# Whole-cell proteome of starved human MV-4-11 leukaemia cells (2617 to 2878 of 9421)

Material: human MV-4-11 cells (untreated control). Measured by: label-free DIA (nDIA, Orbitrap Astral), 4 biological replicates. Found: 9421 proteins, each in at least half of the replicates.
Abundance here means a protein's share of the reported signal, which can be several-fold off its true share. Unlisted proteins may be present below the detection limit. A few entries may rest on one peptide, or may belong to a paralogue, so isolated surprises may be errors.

| Gene name | Amount (ppm) |
| --- | --- |
| ZAP70 | 59 |
| ARHGAP15 | 59 |
| RALA | 59 |
| HYPK | 59 |
| RIN1 | 59 |
| MRPL17 | 59 |
| USP8 | 59 |
| SMS | 59 |
| PCYT2 | 58 |
| KPNA5 | 58 |
| GLMN | 58 |
| RELA | 58 |
| FMNL2 | 58 |
| KIF2C | 58 |
| GUK1 | 58 |
| MRPL43 | 58 |
| CELF1 | 58 |
| THOC1 | 58 |
| SLK | 58 |
| ABCD3 | 58 |
| RAB4A | 58 |
| DENND1C | 58 |
| COMMD10 | 58 |
| ATP2B1 | 58 |
| STK3 | 58 |
| MIEN1 | 58 |
| PBK | 58 |
| SRPK2 | 58 |
| ROCK2 | 58 |
| TRMT1 | 58 |
| POFUT1 | 58 |
| NUDT16 | 58 |
| TXN2 | 58 |
| GINS3 | 58 |
| TUBB3 | 58 |
| FAF1 | 58 |
| KIF11 | 58 |
| DOCK2 | 58 |
| GNPNAT1 | 58 |
| NCOA5 | 58 |
| KDM2A | 58 |
| EDC3 | 58 |
| MINPP1 | 57 |
| CRK | 57 |
| CHMP3 | 57 |
| WDR75 | 57 |
| TOMM5 | 57 |
| APPL1 | 57 |
| PPIL3 | 57 |
| UBE4A | 57 |
| APOO | 57 |
| AP1S1 | 57 |
| FAHD1 | 57 |
| MRPL28 | 57 |
| GOLPH3 | 57 |
| SYNE3 | 57 |
| CUL1 | 57 |
| CDC23 | 57 |
| RAB22A | 57 |
| DRG2 | 57 |
| NDC1 | 57 |
| SPTLC2 | 57 |
| NOP9 | 57 |
| PAK1IP1 | 57 |
| GABARAPL1 | 57 |
| WASHC2A | 57 |
| HGF | 57 |
| CD99 | 57 |
| NMT2 | 57 |
| SAP30BP | 57 |
| SLC27A1 | 57 |
| RFC1 | 57 |
| AKT1 | 57 |
| RRAGB | 57 |
| PIGS | 57 |
| IL1RAP | 57 |
| TBRG4 | 57 |
| RFX1 | 57 |
| TAOK3 | 57 |
| PRIM2 | 57 |
| ZPR1 | 56 |
| USP47 | 56 |
| ZFR | 56 |
| SMAP2 | 56 |
| FAR1 | 56 |
| CD22 | 56 |
| DHX16 | 56 |
| HBS1L | 56 |
| FAM91A1 | 56 |
| MED1 | 56 |
| DERPC | 56 |
| RNF20 | 56 |
| NIT1 | 56 |
| DDX49 | 56 |
| ATP6AP1 | 56 |
| TMED8 | 56 |
| KNTC1 | 56 |
| YARS2 | 56 |
| INTS11 | 56 |
| RER1 | 56 |
| PNKP | 56 |
| STAT5A | 56 |
| TTC9C | 56 |
| RNASEH2B | 56 |
| PPHLN1 | 56 |
| LYPLAL1 | 56 |
| BTAF1 | 55 |
| LLPH | 55 |
| DYNLT1 | 55 |
| LARP7 | 55 |
| SKIC2 | 55 |
| RNF40 | 55 |
| POLR1A | 55 |
| GATD1 | 55 |
| SCPEP1 | 55 |
| TATDN1 | 55 |
| ARL6IP1 | 55 |
| ZNF217 | 55 |
| AACS | 55 |
| PPP2R5D | 55 |
| RAB11FIP1 | 55 |
| C11orf54 | 55 |
| GRIPAP1 | 55 |
| SLC30A7 | 55 |
| TTC4 | 55 |
| CD33 | 55 |
| GUSB | 55 |
| CNOT3 | 55 |
| TAP1 | 55 |
| GALE | 55 |
| UTRN | 55 |
| EPDR1 | 55 |
| ELP2 | 55 |
| FOXRED1 | 55 |
| CCDC51 | 55 |
| OSBP2 | 55 |
| LSG1 | 55 |
| DCUN1D1 | 55 |
| ENY2 | 55 |
| PARVA | 55 |
| ATAD2 | 55 |
| ATP1A3 | 54 |
| COX15 | 54 |
| ROCK1 | 54 |
| NDUFA11 | 54 |
| TRIM21 | 54 |
| MRPS18A | 54 |
| WDFY1 | 54 |
| GATAD2B | 54 |
| LTV1 | 54 |
| NDUFB8 | 54 |
| NELFA | 54 |
| BDH1 | 54 |
| EXOC2 | 54 |
| NELFCD | 54 |
| CDC27 | 54 |
| TIGAR | 54 |
| MFAP1 | 54 |
| LIG3 | 54 |
| RBM4 | 54 |
| CDK5 | 54 |
| PHAX | 54 |
| USP9X | 54 |
| FAM114A2 | 54 |
| HTATIP2 | 54 |
| SUPV3L1 | 54 |
| QRICH1 | 54 |
| HPDL | 54 |
| MT-ND2 | 54 |
| PML | 54 |
| TRIQK | 54 |
| CDK5RAP3 | 54 |
| VPS16 | 54 |
| SCYL2 | 54 |
| MLH1 | 54 |
| AGFG1 | 54 |
| TMEM167B | 54 |
| CLTB | 54 |
| RAB5B | 54 |
| UBE2G1 | 54 |
| PM20D2 | 53 |
| PPP1R9B | 53 |
| GABPA | 53 |
| SCAMP1 | 53 |
| RAB43 | 53 |
| PPP6R1 | 53 |
| SDHC | 53 |
| MEF2D | 53 |
| MFN2 | 53 |
| MAGED2 | 53 |
| ELMOD2 | 53 |
| NCEH1 | 53 |
| ISYNA1 | 53 |
| HLA-H | 53 |
| USP24 | 53 |
| PXK | 53 |
| UBR7 | 53 |
| ANKRD17 | 53 |
| SMARCD3 | 53 |
| RPE | 53 |
| MRPS26 | 53 |
| RDH13 | 53 |
| CNOT10 | 53 |
| CCDC93 | 53 |
| DCAKD | 53 |
| BRI3BP | 53 |
| ACADS | 53 |
| ACOT8 | 53 |
| PHF6 | 53 |
| TAOK1 | 53 |
| OGA | 53 |
| MYCBP2 | 53 |
| URB2 | 53 |
| SDF4 | 53 |
| TRMT6 | 53 |
| SULT1A1 | 53 |
| CHID1 | 53 |
| NIF3L1 | 53 |
| ARAP1 | 53 |
| PPIG | 53 |
| UBE3A | 53 |
| COMMD2 | 52 |
| MMUT | 52 |
| TP53BP1 | 52 |
| DHX29 | 52 |
| BST2 | 52 |
| TNFAIP8L2 | 52 |
| PIK3R4 | 52 |
| ARMCX3 | 52 |
| RANBP17 | 52 |
| TSEN34 | 52 |
| TSG101 | 52 |
| DCTN4 | 52 |
| TRNT1 | 52 |
| FMC1 | 52 |
| EED | 52 |
| DDX10 | 52 |
| WDR70 | 52 |
| RBPJ | 52 |
| TEX264 | 52 |
| CPS1 | 52 |
| RIOX1 | 52 |
| NAGK | 52 |
| DNTTIP2 | 52 |
| NAA40 | 52 |
| MMS19 | 52 |
| NECTIN2 | 52 |
| GALNT7 | 52 |
| STOM | 52 |
| GNL2 | 52 |
| BIRC6 | 52 |
| SIN3A | 52 |
| COMMD8 | 52 |
| LEO1 | 52 |
| SPC24 | 52 |
| GIT1 | 52 |
| RIC8A | 52 |
| PRPF38A | 52 |
| CWC15 | 52 |
| PCLAF | 52 |
| ORMDL1 | 52 |
| OSBPL8 | 52 |